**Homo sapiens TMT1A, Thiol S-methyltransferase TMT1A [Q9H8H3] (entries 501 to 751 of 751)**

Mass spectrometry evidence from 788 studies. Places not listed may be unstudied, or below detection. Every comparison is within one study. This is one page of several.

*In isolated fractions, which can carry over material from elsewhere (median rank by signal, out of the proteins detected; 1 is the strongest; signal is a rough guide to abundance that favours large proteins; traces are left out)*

- appendix, lysosome-enriched fraction — #530 of 2100 (1 study)
- cerebral cortex, sarkosyl-insoluble fraction — #500 of 1800 (1 study)
- NLF cells, plasma membrane — #770 of 4300 (1 study)
- substantia nigra, neuromelanin granules — #500 of 1800 (1 study)
- L363 cells, cell surface — #670 of 3000 (1 study)
- AMO-1 cells, cell surface — #730 of 3300 (2 studies, 520 to 940)
- angular gyrus, sarkosyl-insoluble fraction — #1100 of 7500 (1 study)
- SK-BR-3 cells, membranes — #660 of 2500 (1 study)
- angular gyrus, Sarkosyl-soluble fraction — #890 of 4000 (1 study)
- SU-DHL-5 cells, chromatin — #860 of 3400 (1 study)
- induced pluripotent stem cells, mitochondria-enriched membranes — #860 of 3300 (1 study)
- brain white matter, myelin — #1100 of 4600 (1 study)
- spinal cord, synaptoneurosomes — #1200 of 5500 (1 study)
- engineered vascular tissue, ECM-enriched extract (guanidine) — #1600 of 7800 (1 study)
- engineered vascular tissue, soluble extract — #1900 of 8100 (1 study)

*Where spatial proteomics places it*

- endoplasmic reticulum — Flp-In 293 cells, MRC-5 cells, HEK293 cells

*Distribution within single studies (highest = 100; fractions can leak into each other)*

- prostate cancer cell lines 100, autonomic ganglia cancer cell lines 66, breast cancer cell lines 58, central nervous system cancer cell lines 46, down to soft tissue cancer cell lines 9
- hCMEC/D3 cells crude membranes 100, hCMEC/D3 cells plasma membrane 78, HBMEC/ciB cells crude membranes 47, HBMEC/ciB cells plasma membrane 33
- HCC70 cells 100, SK-BR-3 cells 95, HCC1187 cells 94, LCC2 cells 90, down to HCC1954 cells 29
- T47D cells 100, HCC1419 cells 43, MDA-MB-157 cells 30, BT-20 cells 26, down to SUM149PT cells 12
- HCC2157 cells 100, HCC1599 cells 15, MDA-MB-453 cells 12, HCC1937 cells 9, down to MDA-MB-468 cells 7
- hepatocytes 100, Kupffer cells 15, liver sinusoidal endothelial cells 2, hepatic stellate cells 1
- ML-2 cells 100, EOL-1 cells 77, OCI-AML5 cells 75, MM1 cells 65, down to SKM-1 cells 8
- TT cells 100, COR-L24 cells 20, SU.86.86 cells 1, KYSE-270 cells 1
- foreskin fibroblasts 100, 2102Ep cells 94, embryonic stem cells 44
- SK-BR-3 cells membranes 100, Caco-2 cells membranes 28
- MKN cells 100
- SK-N-AS cells 100, CAL-33 cells 21, HEK293T cells 16, Jurkat cells 7
- adipocytes 100, stromal vascular fraction 84, white adipose tissue 44
- HepG2 cells 100, PLC/PRF/5 cells 94, HuH-1 cells 85, Huh7 cells 29, down to PH5CH hepatocytes 2
- K562 cells 100, NCI-H1975 cells 36, A431 cells 22, Jurkat cells 8, down to SK-MEL-2 cells 5
- MM.1S cells extracellular vesicles 100, H929 cells extracellular vesicles 2, U266 cells extracellular vesicles 1
- HPAC cells 100, Panc 10.05 cells 54, SW1990 cells 1
- LNCaP cells 100, HepG2 cells 58, K562 cells 2, GAMG cells 2, down to A549 cells 1
- HepG2 cells 100, PLC/PRF/5 cells 94, HuH-1 cells 86, Huh7 cells 29, down to PH5CH cells 2
- SK-OV-3 cells 100, ES-2 cells 84, KURAMOCHI cells 66, CaOV3 cells 55, down to NIH:OVCAR-3 cells 15
- T47D cells mitochondria 100, MCF-12F cells mitochondria 20, MDA-MB-231 cells mitochondria 3
- MCF10A cells 100, MDA-MB-231 cells 39, BT-549 cells 3

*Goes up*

- 6 Gy irradiation (48 h) vs untreated, in PBRM1 knockout cells — human 1BR3-hTERT immortalized fibroblasts — 2.7× (n=2)
- vemurafenib (24 h) vs untreated — human A375 melanoma cells — 2× (n=3)
- 3D culture vs 2D adherent culture, control shGFP cells — human A673 Ewing sarcoma cells — 1.4× (n=3)
- osteogenic induction for 14 days vs growth medium (day 0), mock control cells — human ASC/TERT1 adipose-derived mesenchymal stem cells carrying an empty vector — 11× (n=3)
- osteogenic induction for 14 days vs growth medium (day 0), control shRNA cells — human ASC/TERT1 adipose-derived mesenchymal stem cells carrying a control shRNA vector — 10× (n=3)
- adipogenic differentiation (14 days) vs undifferentiated — human bone marrow-derived mesenchymal stromal cells expanded in culture — 29× (n=5)
- c9+FTLD-TDP vs healthy control — brain tissue from human donors — 1.7× (n=10)
- 20 µM E2 vs untreated — human BT474 breast cancer cells — 1.8× (n=4)
- hESC-macrophage engraftment vs no macrophages, day 14 — engineered cardiac microtissues from human embryonic stem cell-derived cardiomyocytes and fibroblasts — 1.5× (n=9)
- doxycycline-induced EWSR1-ERG knockdown vs untreated — human CHLA-25 Ewing sarcoma cells with doxycycline-inducible EWSR1-ERG shRNA — 1.9× (n=3)
- differentiated cells vs stem cells — differentiated epithelial cells of human colon organoids grown in vitro vs stem cells of human colon organoids grown in vitro — 1.9× (n=3)
- conversion into adipocyte-like cells vs non-converted fibroblasts — normal human dermal fibroblasts cultured in vitro — 8× (n=6)
- 60 days of differentiation vs undifferentiated stem cells — human neocortex-derived neuroepithelial stem cell cultures — 2.6× (n=3)
- 90 days of differentiation vs undifferentiated stem cells — human neocortex-derived neuroepithelial stem cell cultures — 1.8× (n=3)
- 120 days of differentiation vs undifferentiated stem cells — human neocortex-derived neuroepithelial stem cell cultures — 3.8× (n=2)
- rosiglitazone vs solvent control — adipocytes differentiated in culture from stromal vascular fraction cells of human subcutaneous adipose tissue — 15× (n=7)
- doxycycline-induced EWSR1-FLI1 knockdown vs untreated — human EW-7 Ewing sarcoma cells with doxycycline-inducible EWSR1-FLI1 shRNA — 2× (n=3)
- hydrocortisone (2.75 µM, 48 h) vs vehicle — human H1944 lung adenocarcinoma cells grown after hormone deprivation — 3.3× (n=3)
- gefitinib-resistant HCC827/GR vs parental HCC827 — human HCC827 lung adenocarcinoma cells — 5.5× (n=3)
- ATPAF1, ATPAF2 and FMC1 triple knockout vs wild type — mitoplasts from human HEK293 cells — 1.7× (n=2)
- chronic heat stress 39 °C for 1 day vs 37 °C, wild type — human HEK293T cells — 2.3× (n=3)
- chronic heat stress 39 °C for 4 days vs 37 °C, wild type — human HEK293T cells — 2.9× (n=3)
- chronic heat stress 39 °C for 1 day vs 37 °C, Hsp90α knockout — human HEK293T cells — 1.8× (n=3)
- chronic heat stress 39 °C for 4 days vs 37 °C, Hsp90α knockout — human HEK293T cells — 3.5× (n=3); this study has 2 more such comparisons
- day 11 vs day 7 of culture — human hematopoietic stem cells cultured ex vivo — 2.6× (n=4)
- day 12 of HC3X differentiation vs day 0 undifferentiated — human induced pluripotent stem cells undergoing hepatogenic differentiation — 3.3× (n=4)
- day 20 of HC3X differentiation vs day 0 undifferentiated — human induced pluripotent stem cells undergoing hepatogenic differentiation — 1.6× (n=4)
- testosterone, follistatin and myokine cocktail combined vs untreated — human embryonic stem cell-derived skeletal muscle myotubes (GENEA016 line) differentiated in culture — 2.9× (n=3)
- follistatin vs untreated — human embryonic stem cell-derived skeletal muscle myotubes (GENEA016 line) differentiated in culture — 2.1× (n=3)
- venetoclax-azacitidine resistant subline vs parental — human HL-60 acute myeloid leukemia cells — quantified only in resistant (n=4)
- sodium butyrate (0.5 mM, 5 days) vs undifferentiated — human HL-60 clone 15 cells — 2.4× (n=4)
- sodium butyrate plus IL-5 (5 days) vs undifferentiated — human HL-60 clone 15 cells — 2.3× (n=4)
- day 7 vs day 0 of differentiation — human imBMEP-A immortalized bone marrow erythroid progenitor cells — 2.3× (n=8)
- replicative senescent vs proliferative — NP-40-insoluble fraction of human IMR90 lung fibroblasts — 2× (n=4)
- replicative senescent vs proliferative, both ATP-supplemented — NP-40-insoluble fraction of human IMR90 lung fibroblasts — 2.1× (n=4)
- replicative senescent vs proliferative — NP-40-soluble fraction of human IMR90 lung fibroblasts — 1.8× (n=4)
- replicative senescent vs proliferative, both ATP-supplemented — NP-40-soluble fraction of human IMR90 lung fibroblasts — 1.7× (n=4)
- replicative senescent vs proliferative — total lysate of human IMR90 lung fibroblasts — 2.3× (n=4)
- day 17 of differentiation vs day 0 — human induced pluripotent stem cells differentiated into keratinocytes in culture — 19× (n=5)
- apical-out suspension culture vs Matrigel culture, both in differentiation medium for 6 days — human jejunal enteroids derived from adult stem cells — 2.1× (n=4)
- ATP6V1E1 knockdown vs non-targeting control — lysosomes isolated by Lyso-IP from human K562 CRISPRi cells (total lysosomal extract) — 2.2× (n=3)
- differentiation day 1 (24 h) vs proliferating myoblasts (day -1) — immortalized human KM155C25 skeletal muscle satellite cells — 1.8× (n=3)
- differentiation day 2 (48 h) vs proliferating myoblasts (day -1) — immortalized human KM155C25 skeletal muscle satellite cells — 1.8× (n=3)
- differentiation day 3 (72 h) vs proliferating myoblasts (day -1) — immortalized human KM155C25 skeletal muscle satellite cells — 1.7× (n=3)
- differentiation day 4 (96 h) vs proliferating myoblasts (day -1) — immortalized human KM155C25 skeletal muscle satellite cells — 1.7× (n=3)
- hepatocellular carcinoma vs intrahepatic cholangiocarcinoma on normal liver — fresh-frozen tumour tissue from patients with liver or bile duct cancers — 5.2× (n=6)
- fibrotic uninvolved airways vs non-fibrotic control airways — airway cells laser-microdissected from human lung tissue sections — 1.8× (n=6)
- fibrotic honeycomb airways vs non-fibrotic control airways — airway cells laser-microdissected from human lung tissue sections — 1.6× (n=6)
- long-term estrogen-deprived (LTED) vs parental, both serum-starved and unstimulated — human MCF7 breast cancer cells — 1.7× (n=3)
- long-term estrogen-deprived (LTED) cells in their own estrogen-free medium vs parental cells in normal medium — human MCF7 breast cancer cells — 2.9× (n=3)
- long-term estrogen deprivation vs parental regular medium — human MCF7 breast cancer cells — 3.9× (n=3)
- palbociclib (7 days) vs DMSO, in serum-containing medium — human MDA-MB-231 breast cancer cells — 1.4× (n=2)
- day 2 vs day 0 of adipogenic induction, no inhibitor — human mesenchymal stem cells during induced adipogenic differentiation — 4.2× (n=3)
- YKL-06-102 (24 h) vs DMSO — human MM.1S multiple myeloma cells — 1.6× (n=2)
- 100 nM crenolanib vs DMSO control — human MOLM-14 acute myeloid leukemia cells — 1.7× (n=3)
- crenolanib plus HPI-1 combination vs DMSO control — human MOLM-14 acute myeloid leukemia cells — 1.8× (n=3)
- 10 nM crenolanib plus 50 nM HPI-1 vs DMSO control — extracellular vesicles secreted by human MOLM-14 acute myeloid leukemia cells — 1.4× (n=3)
- M2c (M-CSF, then IL-10) vs M1 (GM-CSF, then LPS and IFN-γ) — primary human monocyte-derived macrophages differentiated in vitro from blood CD14+ monocytes — 2.4× (n=4)
- day 10 vs day 1 of differentiation, with IGF1 — primary human myotubes differentiated in culture from skeletal muscle myoblasts in serum-free medium — 2.8× (n=4)
- day 120 vs day 40 in hSYN1::dTomato+ neurons — hSYN1::dTomato-positive cells FACS-sorted from telencephalic organoids grown from human H9 dual reporter stem cells — 3× (n=3)
- aged vs young, no neurological disease — prefrontal cortex grey matter (Brodmann area 9) of adult men — 2.2× (n=12)
- day 3 vs day 0 of neuronal induction, 2D culture — human ReNcell neural stem cells differentiated into neurons — 2× (n=2)
- day 8 vs day 0 of neuronal induction, 2D culture — human ReNcell neural stem cells differentiated into neurons — 2.6× (n=2)
- day 18 vs day 0 of neuronal induction, 2D culture — human ReNcell neural stem cells differentiated into neurons — 4.7× (n=2)
- day 3 vs day 0 of neuronal induction, 3D culture — human ReNcell neural stem cells differentiated into neurons — 1.8× (n=2); this study has 2 more such comparisons
- 50 nM IMP1088 for 18 h vs DMSO — membrane protein fraction (Triton X-114 detergent phase) of human SHEP21N neuroblastoma cells — 1.6× (n=3)
- retinoic acid (7 days) vs vehicle — human SH-SY5Y neuroblastoma cells — 1.7× (n=3)
- retinoic acid in 10% FBS for 6 days vs undifferentiated — human SH-SY5Y neuroblastoma cells — 2× (n=3)
- differentiation for 10 days vs undifferentiated, wild type — human SH-SY5Y neuroblastoma cells — 2.8× (n=3)
- SW620 vs SW480 cells — human SW620 colorectal adenocarcinoma cells vs human SW480 colorectal adenocarcinoma cells — 1.9× (n=3)
- semantic dementia vs non-demented controls — laser-microdissected grey matter of temporal cortex from human post-mortem brain — 1.9× (n=22)
- PMA-differentiated M0 macrophages vs undifferentiated THP-1 monocytes — PMA-differentiated human THP-1 macrophages vs human THP-1 cells — 18× (n=3)
- prostratin vs untreated — human U1 promonocytic cells latently infected with HIV-1 — 1.6× (n=3)
- prostratin vs untreated — human U937 promonocytic cells — 1.4× (n=3)

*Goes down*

- severe calcific aortic stenosis vs non-stenotic controls — aortic valve tissue from human patients — 2.1× (n=9)
- EBV infection (2 days) vs uninfected — primary B cells isolated from human peripheral blood and cultured — 2× (n=3)
- EBV infection (4 days) vs uninfected — primary B cells isolated from human peripheral blood and cultured — 7.6× (n=3)
- EBV infection (7 days) vs uninfected — primary B cells isolated from human peripheral blood and cultured — 16× (n=3)
- EBV infection (14 days) vs uninfected — primary B cells isolated from human peripheral blood and cultured — 11× (n=3)
- EBV infection (28 days) vs uninfected — primary B cells isolated from human peripheral blood and cultured — 10× (n=3)
- prototypic OROV BeAn infection vs mock — brain organoids derived from human induced pluripotent stem cells — 1.7× (n=3)
- triple-negative breast tumor vs matched adjacent non-tumor tissue — surgically resected breast tissue from patients with triple-negative breast cancer — 2.2× (n=9)
- BT-549 triple-negative breast cancer cells vs non-tumorigenic MCF-10A cells — human BT-549 breast cancer cells vs human MCF-10A breast epithelial cells — 37× (n=9)
- TNFa-mix vs untreated — human Caco-2 cells — 1.7× (n=6)
- ancestral SARS-CoV-2 (7 days) vs UV-inactivated ancestral virus — human Calu-3 lung adenocarcinoma cells — 2.2× (n=3)
- ancestral SARS-CoV-2 (7 days) vs not infected — human Calu-3 lung adenocarcinoma cells — 2× (n=3)
- alpha variant SARS-CoV-2 (7 days) vs not infected — human Calu-3 lung adenocarcinoma cells — 2.5× (n=3)
- development group (neonates and infants) vs children and adults — brain microvessels isolated from post-mortem human cortex — 2.2× (n=10)
- day 43 vs day 0 of differentiation — human cerebral organoids derived from stem cells — 1.4× (n=4)
- 24 h after BCR stimulation vs before stimulation — primary chronic lymphocytic leukemia B cells from peripheral blood of patients, cultured ex vivo — 1.5× (n=6)
- 48 h after BCR stimulation vs before stimulation — primary chronic lymphocytic leukemia B cells from peripheral blood of patients, cultured ex vivo — 2.1× (n=6)
- 96 h after BCR stimulation vs before stimulation — primary chronic lymphocytic leukemia B cells from peripheral blood of patients, cultured ex vivo — 3.2× (n=6)
- colon tumour vs non-tumour mucosa — extracellular vesicles isolated from the interstitium of human colon tissue — 3.3× (n=10)
- primary colorectal cancer tumour vs normal colon tissue — formalin-fixed paraffin-embedded tissue from colorectal cancer patients — 1.7× (n=16)
- colorectal cancer tumor vs adjacent normal tissue — colon tissue from colorectal cancer patients — 2.2× (n=45)
- colorectal cancer vs adenoma — colorectal carcinoma tissue vs colorectal adenoma tissue — 1.6× (n=30)
- colorectal adenocarcinoma vs matched benign colonic mucosa — colorectal adenocarcinoma tissue of colorectal cancer patients vs colonic mucosa of colorectal cancer patients — 1.7× (n=15)
- PIM3 overexpression vs empty vector control — stably transduced human cultured cells — 1.7× (n=3)
- Torin plus CK2 inhibitor vs Torin alone — cultured human cells (FamB set) — 1.5× (n=4)
- cysteine vs untreated — human cultured cells — 1.5× (n=3)
- embryoid body differentiation vs undifferentiated stem cells — embryoid bodies differentiated from human H9 embryonic stem cells vs human H9 embryonic stem cells — 2.6× (n=3)
- neoplastic parenchyma vs histologically healthy acinar parenchyma — microdissected parenchymal regions of pancreas from pancreatic ductal adenocarcinoma patients — 4× (n=9)
- invasive carcinoma vs FOXJ1-negative epithelium — laser-microdissected epithelial cells from human fallopian tube lesions and high-grade serous carcinoma — 2× (n=6)
- SBDS siRNA vs AllStars control siRNA, 4 days — human foreskin fibroblast line hFF — 1.5× (n=3)
- TGFB1 (10 ng/mL, 48 h) vs untreated — human HCCLM3 hepatocellular carcinoma cells — 1.7× (n=3)
- BRG1 knockout after 8 months vs early time point — human HCT116 colorectal cancer cells — 1.5× (n=2)
- KRAS G13D vs wild-type KRAS expression — human HEK293 Flp-In T-REx cells with tetracycline-induced KRAS-APEX2 fusion — 1.5× (n=3)
- ATP5F1B knockout vs wild type — human HEK293 cells — 1.6× (n=3)
- SDHA knockout vs control — human HEK293 cells — 2.3× (n=3)
- HNF4A DNA-binding domain deletion vs wild type, at day 9 — hepatic progenitor cells (day 9 of differentiation) derived from human embryonic stem cells — quantified only in Day 9 WT (n=4)
- PRMT6 knockout vs none, both in JMJD5 knockout cells — human HepG2 cells — 1.6× (n=3)
- day 1 vs day 0 of neuronal differentiation — H9 human embryonic stem cells differentiating into induced neurons by NGN2 induction — 2× (n=2)
- day 2 vs day 0 of neuronal differentiation — H9 human embryonic stem cells differentiating into induced neurons by NGN2 induction — 3.5× (n=2)
- day 4 vs day 0 of neuronal differentiation — H9 human embryonic stem cells differentiating into induced neurons by NGN2 induction — 4.6× (n=2)
- day 6 vs day 0 of neuronal differentiation — H9 human embryonic stem cells differentiating into induced neurons by NGN2 induction — 5.6× (n=2); this study has 3 more such comparisons
- day 7 of neuronal induction vs undifferentiated iPSCs — human iPSC-derived cells carrying doxycycline-inducible NGN2, cultured feeder-free — 10× (n=3)
- day 14 of neuronal induction vs undifferentiated iPSCs — human iPSC-derived cells carrying doxycycline-inducible NGN2, cultured feeder-free — 6.5× (n=3)
- iPSC 201B7 vs parental dermal fibroblasts — human induced pluripotent stem cells 201B7 vs human dermal fibroblasts HDF1388 in culture — 2× (n=3)
- passage 0 vs day 17 of differentiation — human induced pluripotent stem cells differentiated into keratinocytes in culture — 3.9× (n=5)
- IFNγ plus LPS (48 h) vs untreated — macrophages differentiated from human induced pluripotent stem cells — quantified only in M0 untreated (n=3)
- IFNγ plus LPS vs IL-4 (48 h) — macrophages differentiated from human induced pluripotent stem cells — quantified only in M2 IL-4 (n=3)
- day 3 of neuronal differentiation vs undifferentiated iPSCs — human KOLF2.1J iPSCs differentiated into neurons in culture — 4.9× (n=5)
- day 7 of neuronal differentiation vs undifferentiated iPSCs — human KOLF2.1J iPSCs differentiated into neurons in culture — 6.2× (n=5)
- day 10 of neuronal differentiation vs undifferentiated iPSCs — human KOLF2.1J iPSCs differentiated into neurons in culture — 11× (n=5)
- day 14 of neuronal differentiation vs undifferentiated iPSCs — human KOLF2.1J iPSCs differentiated into neurons in culture — 14× (n=5); this study has 2 more such comparisons
- CTL019 CAR-T cells (3 days) vs no CAR-T cells, non-targeting control — human JeKo-1 mantle cell lymphoma cells with CRISPR activation — 2.3× (n=3)
- MYLIP knockdown vs non-targeting control — lysosomes isolated by Lyso-IP from human K562 CRISPRi cells (total lysosomal extract) — 1.7× (n=3)
- hepatocellular carcinoma tumor vs adjacent non-tumor tissue — liver tissue from patients with hepatocellular carcinoma — 2.6× (n=124)
- hepatocellular carcinoma tumor vs matched adjacent non-tumor tissue — liver tissue of hepatocellular carcinoma patients — 1.9× (n=8)
- lymphocyte-rich hepatocellular carcinoma vs adjacent normal tissue — formalin-fixed paraffin-embedded liver tissue from patients with hepatocellular carcinoma — 1.7× (n=13)
- hepatocellular carcinoma tumor vs adjacent non-tumorous liver — immune cell-depleted cell pellets (tumor, hepatocyte and stromal cells) from liver tissue of patients with hepatocellular carcinoma — 1.5× (n=29)
- severe alcohol-related hepatitis vs healthy liver — RIPA-soluble protein fraction of human liver tissue — 1.9× (n=11)
- severe alcohol-related hepatitis vs alcohol-related cirrhosis — RIPA-insoluble protein fraction of human liver tissue — 2.6× (n=11)
- MALAT1 knockdown vs negative control — human LM3 hepatocellular carcinoma cells — quantified only in control (n=3)
- 10 nM R1881 vs ethanol vehicle — human LNCaP cells grown in charcoal-stripped serum medium — 1.9× (n=3)
- lung tumor vs normal tumor-adjacent tissue — lung tissue of non-small cell lung cancer patients — 2.2× (n=25)
- 25% cell-free amniotic fluid vs none, both with TGFb — human LX2 hepatic stellate cells — 1.7× (n=3)
- TGF-β1 vs untreated — human LX-2 hepatic stellate cell line lysates — quantified only in Control (n=6)
- classical Hodgkin lymphoma cells vs small lymphocytic lymphoma cells — laser-microdissected cells from FFPE lymph node tissue of a patient with composite lymphoma — 2.1× (n=4, technical repeats)
- transformed M1B26 cells vs MCF10A cells — FACS-sorted green-labelled human M1B26 cells (transformed MCF10A derivative) vs FACS-sorted red-labelled human MCF10A breast epithelial cells — 1.8× (n=5)
- TGF-β1 (10 days) vs untreated — human MCF10A cells — 2.6× (n=2)
- FGF2 (24 h) vs control — human MCF-7 breast cancer cells — 1.8× (n=3)
- FGF4 (24 h) vs control — human MCF-7 breast cancer cells — 1.7× (n=3)
- TR-57 (150 nM, 48 h) vs DMSO vehicle — human MDA-MB-231 triple-negative breast cancer cells — 1.8× (n=11)
- MDA-MB-231 triple-negative breast cancer cells vs non-tumorigenic MCF-10A cells — human MDA-MB-231 breast cancer cells vs human MCF-10A breast epithelial cells — 2.6× (n=9)
- doxycycline-induced EWSR1-FLI1 knockdown vs untreated — human MHH-ES-1 Ewing sarcoma cells with doxycycline-inducible EWSR1-FLI1 shRNA — 1.7× (n=3)
- M1 polarization (LPS + IFN-gamma) vs M2 polarization (IL-4 + IL-13) — in vitro polarized macrophages derived from blood monocytes of healthy donors — 2.1× (n=3)
- day 21 neural stem cells vs day 0 iPSCs — 3D neural stem cell spheroids derived from human SBAD2 iPSCs by neural induction vs human SBAD2 induced pluripotent stem cells — quantified only in hiPSC D0 (n=5)
- acinar cell carcinoma vs normal — formalin-fixed paraffin-embedded pancreas tissue from people — 3.4× (n=9)
- pancreatoblastoma vs normal — formalin-fixed paraffin-embedded pancreas tissue from people — 5× (n=9)
- pancreatic ductal adenocarcinoma vs normal — formalin-fixed paraffin-embedded pancreas tissue from people — 5.9× (n=9)
- PC3 prostate cancer cells vs benign RWPE-1 cells, both in MEM — human PC3 prostate cancer cells vs human RWPE-1 benign prostate epithelial cells — quantified only in RWPE-1 MEM (n=3)
- signet ring carcinoma cells vs non-cancerous epithelial cells — laser-microdissected cells from formalin-fixed prostate tissue of a patient with signet ring cell carcinoma — 3× (n=3)
- olaparib plus abiraterone (24 h) vs untreated — patient-derived organoids from metastatic prostate cancer (line B110L) — 1.6× (n=2)
- blood frozen at -80 °C for 21 days vs fresh, extruded vesicles — erythrocyte membrane vesicles extruded from ghosts of human donor erythrocytes — 3.7× (n=3)
- 10 µM TBBPA vs DMSO (8 days) — in vitro differentiated human SGBS adipocytes — 1.8× (n=4)
- 10 µM TCBPA vs DMSO (8 days) — in vitro differentiated human SGBS adipocytes — 1.7× (n=4)
- long-term endurance training vs untrained, in men — vastus lateralis skeletal muscle of adult men — 1.7× (n=9)
- 8 days vs 0 min of differentiation — human pluripotent stem cells differentiating into cerebral organoids — 1.3× (n=4)
- 2% DMSO vs N2B27 medium without DMSO — human naive pluripotent stem cells differentiated in 2D culture toward trophectoderm — 3.2×
- BAP1 overexpression vs control — trophoblast organoids derived from human trophoblast stem cells — 1.6× (n=3)
- 10 µM ALGERNON (72 h) vs untreated — human U251 glioblastoma cells — 1.6× (n=3)
- temozolomide for 6 days vs untreated — human U251 glioblastoma cells under continuous temozolomide treatment — 1.8× (n=5)
- temozolomide for 10 days vs untreated — human U251 glioblastoma cells under continuous temozolomide treatment — 1.7× (n=5)
- temozolomide for 21 days vs untreated — human U251 glioblastoma cells under continuous temozolomide treatment — 1.9× (n=5)
- U266 EVs vs MM.1s EVs — extracellular vesicles from human U266 multiple myeloma cells vs extracellular vesicles from human MM.1s multiple myeloma cells — 240× (n=3)

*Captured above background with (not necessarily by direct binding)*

- UXT BioID vs EGFP BioID, starvation — streptavidin pull-downs of BioID-labelled proteins from human Flp-In T-REx 293 cells — 2.3× (n=3)
- SLC6A8 wild-type pull-down vs GFP alone — Strep-Tactin pull-downs from human HEK293 Jump-In cells expressing Strep-HA tagged bait — quantified only in SLC6A8 WT (n=2)
- FLAG-USP19 pull-down vs FLAG-MXRA8 pull-down — anti-FLAG pull-downs from human HEK293T cells — 2.9× (n=4)
- ER-tag anti-HA IP vs control-tag IP — human HEK293T cells expressing EMC3-mScarlet epitope-tag constructs — quantified only in ER IP (n=3)
- pac-17-HDHA probe with UV vs without UV — primary human M2 macrophages differentiated from monocytes with M-CSF, probe pull-downs — 2.7× (n=3)
- STA-181 probe vs DMSO — avidin pull-downs of clicked proteomes from human MDA-MB-468 breast cancer cells — 2× (n=4)
- surface biotinylation pull-down vs non-biotinylated control — KMT2A-rearranged B-cell precursor acute lymphoblastic leukemia patient-derived xenograft cells isolated from spleens of NSG mice — quantified only in Biotinylated (n=11)
- 3D spheres enriched for cancer stem cells vs adherent 2D culture — primary high-grade serous ovarian cancer cells derived from patient ascites and cultured ex vivo — 2.6× (n=10)

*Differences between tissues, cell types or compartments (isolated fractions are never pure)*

- adipocyte-fraction EVs vs stromal vascular fraction EVs — Homo sapiens extracellular vesicles — 5.1× higher (n=11)
- density fraction 4 (endo-lysosomal-enriched EVs) vs fraction 1 (plasma membrane-enriched EVs) — extracellular vesicles isolated by density gradient from postmortem brain tissue of individuals with Alzheimer's disease — 1.6× higher (n=8)
- density fraction 7 (mitochondria-enriched EVs) vs fraction 4 (endo-lysosomal-enriched EVs) — extracellular vesicles isolated by density gradient from postmortem brain tissue of individuals with Alzheimer's disease — 2.2× higher (n=8)
- density fraction 8 vs fraction 1 — extracellular vesicles isolated by density gradient from postmortem brain tissue of individuals with Alzheimer's disease — 2.9× higher (n=5)
- immune-enriched vs tumor-enriched cellular neighborhood — archival FFPE triple-negative breast cancer tissue, laser-microdissected cellular neighborhoods — 3.6× higher (n=4)
- CD8+ T cells vs B cells — Homo sapiens — quantified only in B cells (n=4)
- isolated cerebral vessels vs bulk cortical tissue — cortical brain tissue of healthy adult humans — 5.5× higher (n=4)
- cultured fibroblasts vs cultured keratinocytes — Homo sapiens — quantified only in fibroblasts (n=5)
- embryonic stem cells vs foreskin fibroblasts — Homo sapiens — 2.2× lower (n=3)
- FOXJ1-positive vs FOXJ1-negative epithelium — laser-microdissected epithelial cells from human fallopian tube lesions and high-grade serous carcinoma — 1.5× higher (n=25)
- fibroblasts vs embryonic stem cells — Homo sapiens — 5.3× lower (n=3)
- tumor cell regions vs cancer-associated fibroblast regions — Homo sapiens — quantified only in CAFs (n=3)
- HBMEC/ciB vs hCMEC/D3 plasma membrane — Homo sapiens plasma membrane — 2.3× lower (n=3)
- immortalized HCMEC/D3 cells vs primary HBMVEC — Homo sapiens — 1.6× higher (n=3)
- nuclear fraction vs cytoplasmic fraction — Homo sapiens HEK293F cells — quantified only in cytoplasm input (n=4)
- hepatic stellate cells vs hepatocytes — Homo sapiens — 140× lower (n=3)
- HepG2 cells vs PH5CH hepatocytes — Homo sapiens — 63× higher (n=3)
- Huh-7 Lunet hepatoma cells vs HEK293 cells — Homo sapiens — quantified only in Huh-7 Lunet (n=4)
- HUVECs vs iPSCs — Homo sapiens — 13× lower (n=3)
- hiPS cells vs HEK293 cells, both carrying inducible KRAB-dCas9 — Homo sapiens — 8.3× higher (n=3)
- KURAMOCHI vs NIHOVCAR3 cells — Homo sapiens — 4.5× higher (n=6)
- left atrium vs left ventricle — human heart tissue biopsies from patients undergoing mitral valve surgery — 2× higher (n=3)
- liver sinusoidal endothelial cells vs hepatocytes — Homo sapiens — 60× lower (n=3)
- hSYN1::dTomato+ neurons vs SOX2::EGFP+ progenitors at day 60 — Homo sapiens — 2.3× lower (n=3)
- hSYN1::dTomato+ neurons vs SOX2::EGFP+ progenitors at day 90 — Homo sapiens — 2.7× lower (n=3)
- hSYN1::dTomato+ neurons vs SOX2::EGFP+ progenitors at day 120 — Homo sapiens — 2.1× lower (n=3)
- ductal organoids vs exocrine tissue — Homo sapiens — 3.2× lower (n=2)
- islets vs exocrine tissue, non-pregnant — Homo sapiens — 1.8× lower (n=6)
- SCC-25 cells vs HSC-6 cells — Homo sapiens — quantified only in HSC-6 (n=3)
- type II vs type I fibers, before training — Homo sapiens skeletal muscle — 1.6× higher (n=12)
- type II vs type I fibers, before training — Homo sapiens skeletal muscle — 1.8× higher (n=12)
- fibroblast-like synoviocytes vs mesenchymal stromal cells — Homo sapiens — 17× higher (n=5)
- type 2 vs type 1 fibres, before training — Homo sapiens — 1.7× higher (n=5)

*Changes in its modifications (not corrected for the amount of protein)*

- K105 acetylation (Q9H8H3): catalytically inactive HDAC2 transgene vs wild type — human HAP1 cells — 2.2× higher (n=3)
- K109 GlyGly(K) remnant of ubiquitin and ISG15 conjugation (Q9H8H3): ISG15 knockdown vs control — lipid droplets isolated from oleic acid-treated, Mycobacterium tuberculosis-infected human THP-1 macrophages — quantified only in ISG15 knockdown (n=3)
- K219 acetylation (Q9H8H3): MS-275 (3 µM, 24 h) vs untreated — human HAP1 cells — 1.3× higher (n=3)
- K219 acetylation (Q9H8H3): catalytically inactive HDAC2 transgene vs wild type — human HAP1 cells — 2× higher (n=3)
- K219 acetylation (Q9H8H3): HDAC2 knockout with catalytically inactive HDAC2 vs wild type — human HAP1 cells — 1.9× higher (n=3)
- K219 GlyGly(K) remnant of ubiquitin and ISG15 conjugation (Q9H8H3): ISG15 knockdown vs control — lipid droplets isolated from oleic acid-treated, Mycobacterium tuberculosis-infected human THP-1 macrophages — 3.5× higher (n=3)